Title: PA3454 Probable acyl-CoA thiolase in Pseudomonas aeruginosa

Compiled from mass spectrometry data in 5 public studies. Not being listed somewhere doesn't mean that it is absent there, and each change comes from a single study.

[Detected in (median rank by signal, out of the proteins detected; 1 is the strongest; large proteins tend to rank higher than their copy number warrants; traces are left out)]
  cultured cells	#2500 of 3800 (4 studies, 1300 to 2900)

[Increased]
  oxaborole-resistant mutant 5 vs wild type [Pseudomonas aeruginosa cultured in LB medium to early stationary phase]: quantified only in Mutant 5 (n=4)
  oxaborole-resistant mutant 7 vs wild type [Pseudomonas aeruginosa cultured in LB medium to early stationary phase]: quantified only in Mutant 7 (n=4)
  oxaborole-resistant mutant 10 vs wild type [Pseudomonas aeruginosa cultured in LB medium to early stationary phase]: quantified only in Mutant 10 (n=4)
  oxaborole-resistant mutant 11 vs wild type [Pseudomonas aeruginosa cultured in LB medium to early stationary phase]: quantified only in Mutant 11 (n=4)